== Protein concentrations in unstimulated mouse bone marrow-derived macrophages (rows 1–345 of 6226) ==

Bone marrow from C57BL/6J mice was differentiated for a week with M-CSF into macrophages, which were then left unstimulated as the baseline for an LPS and dexamethasone experiment. Whole-cell lysates were measured by label-free data-independent acquisition, and concentrations were estimated with the histone-based proteomic ruler.

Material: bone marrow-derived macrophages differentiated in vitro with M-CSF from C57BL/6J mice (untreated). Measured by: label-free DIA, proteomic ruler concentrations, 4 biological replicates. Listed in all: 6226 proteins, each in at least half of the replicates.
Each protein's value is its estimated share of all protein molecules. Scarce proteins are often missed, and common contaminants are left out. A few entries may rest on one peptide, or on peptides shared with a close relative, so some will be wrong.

Histone H4 (H4c1): 4.7%; Histone H2B type 1-F/J/L (H2bc7/H2bc9/H2bc4): 3.9%; Actin, cytoplasmic 2 (Actg1): 3.9%; Histone H2A type 2-A (Hist2h2aa1): 2.6%; Peroxiredoxin-1 (Prdx1): 1.9%; Glyceraldehyde-3-phosphate dehydrogenase (Gapdh): 1.6%; Profilin-1 (Pfn1): 1.5%; Vimentin (Vim): 1.4%; Galectin-3 (Lgals3): 1.2%; Cofilin-1 (Cfl1): 1.2%; Peptidyl-prolyl cis-trans isomerase A (Ppia): 1.1%.
Galectin-1 (Lgals1): 0.95%; Pyruvate kinase PKM (Pkm): 0.88%; Protein S100-A4 (S100a4): 0.88%; Cathepsin D (Ctsd): 0.88%; Cathepsin B (Ctsb): 0.86%; Elongation factor 1-alpha 1 (Eef1a1): 0.78%; Plastin-2 (Lcp1): 0.77%; Histone H3.2 (H3c2): 0.76%; Alpha-enolase (Eno1): 0.66%; Actin, cytoplasmic 1 (Actb): 0.64%; Annexin A5 (Anxa5): 0.58%.
Tubulin alpha-1A chain (Tuba1a): 0.56%; Fructose-bisphosphate aldolase A (Aldoa): 0.53%; Annexin A2 (Anxa2): 0.51%; Annexin A1 (Anxa1): 0.48%; Histone H1.3 (H1-3): 0.48%; Ubiquitin-ribosomal protein eL40 fusion protein (Uba52): 0.48%; Tubulin beta-4B chain (Tubb4b): 0.46%; Lysozyme C-2 (Lyz2): 0.45%; Rho GDP-dissociation inhibitor 1 (Arhgdia): 0.44%; L-lactate dehydrogenase A chain (Ldha): 0.42%; Heat shock cognate 71 kDa protein (Hspa8): 0.4%.
Phosphoglycerate kinase 1 (Pgk1): 0.39%; Transgelin-2 (Tagln2): 0.35%; Cystatin-B (Cstb): 0.33%; Coactosin-like protein (Cotl1): 0.33%; Triosephosphate isomerase (Tpi1): 0.33%; Beta-actin-like protein 2 (Actbl2): 0.31%; Macrophage-capping protein (Capg): 0.3%; Creatine kinase B-type (Ckb): 0.3%; Phosphoglycerate mutase 1 (Pgam1): 0.29%; Fatty acid-binding protein 5 (Fabp5): 0.29%; 14-3-3 protein zeta/delta (Ywhaz): 0.28%.
Peroxiredoxin-5, mitochondrial (Prdx5): 0.27%; Protein disulfide-isomerase A3 (Pdia3): 0.27%; NPC intracellular cholesterol transporter 2 (Npc2): 0.24%; Nucleoside diphosphate kinase A (Nme1): 0.24%; Hemoglobin subunit alpha (Hba): 0.24%; Cytosolic non-specific dipeptidase (Cndp2): 0.24%; ADP/ATP translocase 2 (Slc25a5): 0.24%; Endoplasmic reticulum chaperone BiP (Hspa5): 0.23%; Actin-related protein 2/3 complex subunit 4 (Arpc4): 0.22%; ATP synthase F(1) complex catalytic subunit beta, mitochondrial (Atp5f1b): 0.22%; Superoxide dismutase [Cu-Zn] (Sod1): 0.22%.
EF-hand domain-containing protein D2 (Efhd2): 0.21%; Adenylyl cyclase-associated protein 1 (Cap1): 0.21%; ADP-ribosylation factor 1 (Arf1): 0.21%; Actin-related protein 3 (Actr3): 0.21%; V-type proton ATPase 16 kDa proteolipid subunit c (Atp6v0c): 0.21%; 6-phosphogluconate dehydrogenase, decarboxylating (Pgd): 0.2%; Ras-related protein Rab-7a (Rab7a): 0.2%; Thioredoxin (Txn): 0.2%; Calreticulin (Calr): 0.2%; ATP synthase F(1) complex subunit alpha, mitochondrial (Atp5f1a): 0.19%; Purine nucleoside phosphorylase (Pnp): 0.19%.
Small ribosomal subunit protein uS3 (Rps3): 0.19%; Aldo-keto reductase family 1 member A1 (Akr1a1): 0.19%; Cell division control protein 42 homolog (Cdc42): 0.19%; S-formylglutathione hydrolase (Esd): 0.19%; Small ribosomal subunit protein eS25 (Rps25): 0.18%; Actin-related protein 2/3 complex subunit 2 (Arpc2): 0.18%; Chloride intracellular channel protein 1 (Clic1): 0.18%; Actin-related protein 2/3 complex subunit 5 (Arpc5): 0.18%; Malate dehydrogenase, mitochondrial (Mdh2): 0.17%; Heat shock protein HSP 90-beta (Hsp90ab1): 0.17%; Peroxiredoxin-2 (Prdx2): 0.17%.
Rho-related GTP-binding protein RhoC (Rhoc): 0.17%; Actin-related protein 2/3 complex subunit 1B (Arpc1b): 0.17%; Serpin B6 (Serpinb6): 0.17%; Rab GDP dissociation inhibitor beta (Gdi2): 0.17%; Ferritin (Ftl1): 0.17%; Non-selective voltage-gated ion channel VDAC2 (Vdac2): 0.16%; Small ribosomal subunit protein uS9 (Rps16): 0.16%; Predicted gene 17087 (Gm17087): 0.16%; Eukaryotic translation initiation factor 5A-1 (Eif5a): 0.16%; Annexin A4 (Anxa4): 0.16%; Peptidyl-prolyl cis-trans isomerase (Gm12728): 0.16%.
Tropomyosin alpha-3 chain (Tpm3): 0.16%; Beta-glucuronidase (Gusb): 0.16%; Transmembrane glycoprotein NMB (Gpnmb): 0.15%; Histone H1.5 (H1-5): 0.15%; Cathepsin S (Ctss): 0.15%; Small ribosomal subunit protein uS15 (Rps13): 0.15%; Actin-related protein 2/3 complex subunit 3 (Arpc3): 0.15%; Glutaredoxin-1 (Glrx): 0.15%; Elongation factor 2 (Eef2): 0.14%; Small ribosomal subunit protein uS13 (Rps18): 0.14%; Ras-related C3 botulinum toxin substrate 2 (Rac2): 0.14%.
Transketolase (Tkt): 0.14%; GTP-binding nuclear protein Ran (Ran): 0.14%; Synaptic vesicle membrane protein VAT-1 homolog (Vat1): 0.14%; Actin-related protein 2 (Actr2): 0.14%; Lysosomal protective protein (Ctsa): 0.14%; Transaldolase (Taldo1): 0.14%; Ras-related protein Rap-1A (Rap1a): 0.13%; Moesin (Msn): 0.13%; 10 kDa heat shock protein, mitochondrial (Hspe1): 0.13%; Nucleoside diphosphate kinase B (Nme2): 0.13%; Histone H2A type 1-B (H2ac4/H2ac6/H2ac7/…): 0.13%.
Cathepsin Z (Ctsz): 0.13%; F-actin-capping protein subunit beta (Capzb): 0.12%; Peptidyl-prolyl cis-trans isomerase B (Ppib): 0.12%; Ras-related protein Rab-11B (Rab11b): 0.12%; Small ribosomal subunit protein eS4 (Rps4x): 0.12%; 14-3-3 protein eta (Ywhah): 0.12%; Small ribosomal subunit protein uS8 (Rps15a): 0.12%; 14-3-3 protein epsilon (Ywhae): 0.12%; WD repeat-containing protein 1 (Wdr1): 0.12%; Gelsolin (Gsn): 0.12%; Flavin reductase (NADPH) (Blvrb): 0.12%.
Histone H1.2 (H1-2): 0.12%; Ras GTPase-activating-like protein IQGAP1 (Iqgap1): 0.11%; Cytochrome c oxidase subunit 6C (Cox6c): 0.11%; Heterogeneous nuclear ribonucleoproteins A2/B1 (Hnrnpa2b1): 0.11%; Glucose-6-phosphate isomerase (Gpi): 0.11%; Ferritin heavy chain (Fth1): 0.11%; Large ribosomal subunit protein eL22 (Rpl22): 0.11%; Macrosialin (Cd68): 0.11%; Heme oxygenase 1 (Hmox1): 0.11%; Heterogeneous nuclear ribonucleoprotein A3 (Hnrnpa3): 0.11%; Large ribosomal subunit protein eL27 (Rpl27): 0.11%.
Histone H1.4 (H1-4): 0.11%; Protein disulfide-isomerase (P4hb): 0.11%; Radixin (Rdx): 0.11%; Small ribosomal subunit protein uS4 (Rps9): 0.11%; Rho GDP-dissociation inhibitor 2 (Arhgdib): 0.11%; Small ribosomal subunit protein eS8 (Rps8): 0.11%; Small ribosomal subunit protein eS1 (Rps3a): 0.11%; Albumin (Alb): 0.11%; Small ribosomal subunit protein RACK1 (Rack1): 0.11%; Tropomyosin 3, related sequence 7 (Tpm3-rs7): 0.11%; Coronin-1A (Coro1a): 0.11%.
Small ribosomal subunit protein eS28 (Rps28): 0.1%; Large ribosomal subunit protein uL11 (Rpl12): 0.1%; Proteasome activator complex subunit 1 (Psme1): 0.1%; Endoplasmin (Hsp90b1): 0.1%; Prelamin-A/C (Lmna): 0.1%; V-type proton ATPase catalytic subunit A (Atp6v1a): 0.1%; Small ribosomal subunit protein eS19 (Rps19): 0.1%; Dihydropyrimidinase-related protein 2 (Dpysl2): 0.1%; Cytochrome c, somatic (Cycs): 0.1%; Translationally-controlled tumor protein (Tpt1): 0.1%; Transthyretin (Ttr): 0.098%.
Ras-related protein Rab-6A (Rab6a): 0.098%; Clathrin heavy chain 1 (Cltc): 0.097%; Large ribosomal subunit protein eL38 (Rpl38): 0.097%; V-type proton ATPase subunit B, brain isoform (Atp6v1b2): 0.094%; SH3 domain-binding glutamic acid-rich-like protein 3 (Sh3bgrl3): 0.094%; Small ribosomal subunit protein eS7 (Rps7): 0.093%; Small ribosomal subunit protein eS12 (Rps12): 0.091%; Ras-related protein Rab-5C (Rab5c): 0.09%; Large ribosomal subunit protein uL14 (Rpl23): 0.089%; Acyl-CoA-binding protein (Dbi): 0.089%; Aldehyde dehydrogenase, mitochondrial (Aldh2): 0.088%.
Guanine nucleotide-binding protein G(i) subunit alpha-2 (Gnai2): 0.088%; Cytochrome c oxidase subunit 4 isoform 1, mitochondrial (Cox4i1): 0.087%; Endoplasmic reticulum resident protein 29 (Erp29): 0.086%; Large ribosomal subunit protein eL30 (Rpl30): 0.086%; LIM and SH3 domain protein 1 (Lasp1): 0.086%; Solute carrier family 25 member 3 (Slc25a3): 0.085%; Voltage-dependent anion-selective channel protein 1 (Vdac1): 0.085%; Glucose-6-phosphate 1-dehydrogenase X (G6pdx): 0.085%; Isocitrate dehydrogenase [NADP] cytoplasmic (Idh1): 0.084%; Beta-hexosaminidase subunit beta (Hexb): 0.084%; Large ribosomal subunit protein uL30 (Rpl7): 0.083%.
High mobility group protein B1 (Hmgb1): 0.083%; Serine/threonine-protein phosphatase PP1-beta catalytic subunit (Ppp1cb): 0.082%; Ribonuclease inhibitor (Rnh1): 0.082%; Ubiquitin-conjugating enzyme E2 L3 (Ube2l3): 0.082%; ATP synthase F(0) complex subunit f, mitochondrial (Atp5mf): 0.082%; Small ribosomal subunit protein uS17 (Rps11): 0.082%; Cytochrome c oxidase assembly factor 7 (Coa7): 0.082%; Small ribosomal subunit protein uS10 (Rps20): 0.081%; ATP synthase F(0) complex subunit e, mitochondrial (Atp5me): 0.08%; Acid ceramidase (Asah1): 0.08%; Sorting nexin-3 (Snx3): 0.079%.
Tubulin beta-5 chain (Tubb5): 0.079%; Myosin-9 (Myh9): 0.078%; Prothymosin alpha (Ptma): 0.078%; Transitional endoplasmic reticulum ATPase (Vcp): 0.078%; Thymosin beta-4 (Tmsb4x): 0.077%; Filamin-A (Flna): 0.077%; Heterogeneous nuclear ribonucleoprotein K (Hnrnpk): 0.077%; Lysosome-associated membrane glycoprotein 2 (Lamp2): 0.077%; Large ribosomal subunit protein eL8 (Rpl7a): 0.075%; Large ribosomal subunit protein eL6 (Rpl6): 0.075%; Biliverdin reductase A (Blvra): 0.075%.
F-actin-capping protein subunit alpha (Capza1): 0.074%; Small ribosomal subunit protein uS2 (Rpsa): 0.074%; Small ribosomal subunit protein uS11 (Rps14): 0.074%; Large ribosomal subunit protein uL23 (Rpl23a): 0.074%; Glutamate dehydrogenase 1, mitochondrial (Glud1): 0.073%; Aldo-keto reductase family 1 member B1 (Akr1b1): 0.073%; Histone H1.1 (H1-1): 0.072%; Beta-hexosaminidase subunit alpha (Hexa): 0.072%; Myosin, light chain 12A, regulatory, non-sarcomeric (Myl12a): 0.072%; Ribosomal protein (Rpl10a): 0.072%; Small ribosomal subunit protein uS5 (Rps2): 0.071%.
Aspartate aminotransferase, mitochondrial (Got2): 0.071%; Large ribosomal subunit protein eL33 (Rpl35a): 0.07%; Trafficking protein particle complex subunit 12 (Trappc12): 0.07%; Ubiquitin-like protein ISG15 (Isg15): 0.07%; Proteasome subunit alpha type-1 (Psma1): 0.07%; EH domain-containing protein 4 (Ehd4): 0.069%; Histone H2A.Z (H2az1/H2az2): 0.069%; Large ribosomal subunit protein uL10 (Rplp0): 0.068%; Tropomyosin alpha-4 chain (Tpm4): 0.068%; Elongation factor 1-gamma (Eef1g): 0.068%; Hypoxanthine-guanine phosphoribosyltransferase (Hprt1): 0.068%.
H-2 class I histocompatibility antigen, D-B alpha chain (H2-D1): 0.068%; F-actin-capping protein subunit alpha-2 (Capza2): 0.067%; Brain acid soluble protein 1 (Basp1): 0.067%; Ras-related protein Rab-14 (Rab14): 0.066%; Malate dehydrogenase, cytoplasmic (Mdh1): 0.066%; UMP-CMP kinase (Cmpk1): 0.066%; Annexin A3 (Anxa3): 0.065%; Large ribosomal subunit protein uL24 (Rpl26): 0.065%; Large ribosomal subunit protein P2 (Rplp2): 0.065%; Large ribosomal subunit protein uL15 (Rpl27a): 0.064%; Alpha-actinin-4 (Actn4): 0.064%.
14-3-3 protein gamma (Ywhag): 0.064%; Proliferating cell nuclear antigen (Pcna): 0.063%; 60 kDa heat shock protein, mitochondrial (Hspd1): 0.063%; Tubulin beta-2B chain (Tubb2b): 0.062%; Adenine phosphoribosyltransferase (Aprt): 0.062%; V-type proton ATPase subunit E 1 (Atp6v1e1): 0.062%; Fermitin family homolog 3 (Fermt3): 0.062%; Small nuclear ribonucleoprotein Sm D2 (Snrpd2): 0.061%; Phosphatidylinositol transfer protein alpha isoform (Pitpna): 0.061%; Actin, gamma-enteric smooth muscle (Actg2): 0.06%; Cytochrome c oxidase subunit 6B1 (Cox6b1): 0.06%.
Osteoclast-stimulating factor 1 (Ostf1): 0.059%; Sorting nexin-5 (Snx5): 0.059%; Very long-chain specific acyl-CoA dehydrogenase, mitochondrial (Acadvl): 0.059%; Citrate synthase, mitochondrial (Cs): 0.059%; Small ribosomal subunit protein eS21 (Rps21): 0.059%; Ras-related protein Rab-1B (Rab1b): 0.059%; ATP synthase peripheral stalk subunit OSCP, mitochondrial (Atp5po): 0.059%; Small ribosomal subunit protein eS17 (Rps17): 0.058%; UDP-N-acetylhexosamine pyrophosphorylase-like protein 1 (Uap1l1): 0.058%; Rho-related GTP-binding protein RhoG (Rhog): 0.058%; NADH-cytochrome b5 reductase 3 (Cyb5r3): 0.058%.
Parkinson disease protein 7 homolog (Park7): 0.058%; Large ribosomal subunit protein uL4 (Rpl4): 0.057%; Small ribosomal subunit protein uS7 (Rps5): 0.057%; Glutathione S-transferase Mu 1 (Gstm1): 0.057%; Protein disulfide-isomerase A6 (Pdia6): 0.057%; Ubiquitin-conjugating enzyme E2 N (Ube2n): 0.057%; Platelet glycoprotein 4 (Cd36): 0.056%; ATP synthase F(0) complex subunit g, mitochondrial (Atp5mg): 0.056%; ADP-ribosylation factor-like protein 8A (Arl8a): 0.056%; Deoxynucleoside triphosphate triphosphohydrolase SAMHD1 (Samhd1): 0.056%; Ubiquitin-like FUBI-ribosomal protein eS30 fusion protein (Fau): 0.056%.
Large ribosomal subunit protein uL5 (Rpl11): 0.056%; Protein S100-A6 (S100a6): 0.056%; Peroxiredoxin-6 (Prdx6): 0.056%; Guanine nucleotide-binding protein G(I)/G(S)/G(T) subunit beta-2 (Gnb2): 0.056%; NADPH--cytochrome P450 reductase (Por): 0.056%; Monocyte differentiation antigen CD14 (Cd14): 0.055%; Destrin (Dstn): 0.055%; Proteasome subunit alpha type-7 (Psma7): 0.055%; Adenosine 5'-monophosphoramidase HINT1 (Hint1): 0.055%; Large ribosomal subunit protein eL20 (Rpl18a): 0.055%; Prohibitin-2 (Phb2): 0.054%.
Tubulin alpha-4A chain (Tuba4a): 0.054%; Large ribosomal subunit protein uL13 (Rpl13a): 0.054%; Large ribosomal subunit protein uL2 (Rpl8): 0.054%; Beta-globin (Hbb-bs): 0.053%; Myosin light polypeptide 6 (Myl6): 0.053%; High mobility group protein HMG-I/HMG-Y (Hmga1): 0.053%; Tyrosine-protein phosphatase non-receptor type 6 (Ptpn6): 0.053%; Proteasome activator complex subunit 2 (Psme2): 0.053%; Large ribosomal subunit protein eL28 (Rpl28): 0.052%; Large ribosomal subunit protein eL36 (Rpl36): 0.052%; Eukaryotic initiation factor 4A-II (Eif4a2): 0.052%.
Cytochrome c oxidase subunit 2 (Mtco2): 0.052%; Large ribosomal subunit protein eL24 (Rpl24): 0.052%; Coronin-1C (Coro1c): 0.051%; Aminopeptidase N (Anpep): 0.051%; Talin-1 (Tln1): 0.051%; Large ribosomal subunit protein eL14 (Rpl14): 0.05%; Ras-related C3 botulinum toxin substrate 1 (Rac1): 0.05%; Cysteine-rich protein 1 (Crip1): 0.05%; CYFIP-related Rac1 interactor B (Cyrib): 0.05%; Large ribosomal subunit protein eL31 (Rpl31): 0.05%; Small ribosomal subunit protein uS14 (Rps29): 0.05%.
Eukaryotic initiation factor 4A-I (Eif4a1): 0.05%; Small ribosomal subunit protein eS6 (Rps6): 0.049%; ATP synthase peripheral stalk subunit d, mitochondrial (Atp5pd): 0.049%; Large ribosomal subunit protein uL18 (Rpl5): 0.049%; Large ribosomal subunit protein eL13 (Rpl13): 0.049%; Heat shock protein HSP 90-alpha (Hsp90aa1): 0.049%; Serine/arginine-rich splicing factor 3 (Srsf3): 0.048%; Small ribosomal subunit protein eS26 (Rps26): 0.048%; Ras-related protein Rab-1A (Rab1a): 0.048%; Sorting nexin-2 (Snx2): 0.048%; Small nuclear ribonucleoprotein Sm D3 (Snrpd3): 0.048%.
von Willebrand factor A domain-containing protein 5A (Vwa5a): 0.048%; Elongation factor 1-delta (Eef1d): 0.048%; Large ribosomal subunit protein uL16 (Rpl10): 0.048%; Proteasome subunit beta type-1 (Psmb1): 0.048%; Small ribosomal subunit protein eS24 (Rps24): 0.047%; Tumor protein D52 (Tpd52): 0.047%; Protein CREG1 (Creg1): 0.047%; Peptidyl-prolyl cis-trans isomerase FKBP1A (Fkbp1a): 0.047%; Heterogeneous nuclear ribonucleoprotein U (Hnrnpu): 0.047%; Adapter Sh3bgrl (Sh3bgrl): 0.046%; Neutral cholesterol ester hydrolase 1 (Nceh1): 0.046%.
Ras-related protein Rab-13 (Rab13): 0.046%; Annexin A6 (Anxa6): 0.046%; Protein transport protein Sec61 subunit gamma (Sec61g): 0.045%; Vacuolar protein sorting-associated protein 29 (Vps29): 0.045%; Prohibitin 1 (Phb1): 0.045%; Large ribosomal subunit protein uL22 (Rpl17): 0.045%; V-type proton ATPase subunit G 1 (Atp6v1g1): 0.045%; Core histone macro-H2A.1 (Macroh2a1): 0.045%; Poly(rC)-binding protein 1 (Pcbp1): 0.045%; Phosphatidylethanolamine-binding protein 1 (Pebp1): 0.044%; Serine/threonine-protein phosphatase 2A 65 kDa regulatory subunit A alpha isoform (Ppp2r1a): 0.044%.
AHNAK nucleoprotein (desmoyokin) (Ahnak): 0.044%; Proteasome subunit alpha type-6 (Psma6): 0.044%; Hematopoietic lineage cell-specific protein (Hcls1): 0.044%; Large ribosomal subunit protein uL6 (Rpl9): 0.044%; Lysophosphatidylserine lipase ABHD12 (Abhd12): 0.044%; Electron transfer flavoprotein subunit beta (Etfb): 0.044%; 5'-3' exonuclease PLD4 (Pld4): 0.044%; Reticulon-4 (Rtn4): 0.044%; Large ribosomal subunit protein eL18 (Rpl18): 0.044%; Glucosamine-6-phosphate deaminase 1 (Gnpda1): 0.043%; Small ribosomal subunit protein eS27-like (Rps27l): 0.043%.
Predicted gene, 49804 (Gm49804): 0.043%; Heterogeneous nuclear ribonucleoprotein D0 (Hnrnpd): 0.043%; Large ribosomal subunit protein eL21 (Rpl21): 0.043%; Non-selective voltage-gated ion channel VDAC3 (Vdac3): 0.043%.

Histones, cytoskeletal proteins and glycolytic enzymes dominate the top, as expected for cultured cells. Macrophage features are clear: galectin-3, lysozyme C-2, plastin-2, macrophage-capping protein and the lysosomal cathepsins B and D all rank among the most abundant proteins.